**Ccnb3 G2/mitotic-specific cyclin-B3 in Mus musculus**

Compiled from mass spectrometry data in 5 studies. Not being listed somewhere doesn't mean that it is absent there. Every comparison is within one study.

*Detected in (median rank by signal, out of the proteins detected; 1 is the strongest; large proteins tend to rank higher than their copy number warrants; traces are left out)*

- cardiomyocytes; rank 540 of 910 (1 study)
- cortical GFP-negative cells; rank 1900 of 4700 (1 study)

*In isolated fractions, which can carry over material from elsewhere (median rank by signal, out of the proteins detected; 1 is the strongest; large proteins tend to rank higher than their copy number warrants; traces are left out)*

- cerebellum, synaptic membranes; rank 730 of 3000 (1 study)

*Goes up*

- whole aorta of Srf-floxed mice treated with tamoxifen; smooth muscle Srf knockout vs Cre-negative control: 1.6× (n=6)
- sorted male germ cells from mouse testis; zygotene vs leptotene spermatocytes: 180× (n=3)

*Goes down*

- sorted male germ cells from mouse testis; early pachytene vs zygotene spermatocytes: 3.4× (n=3)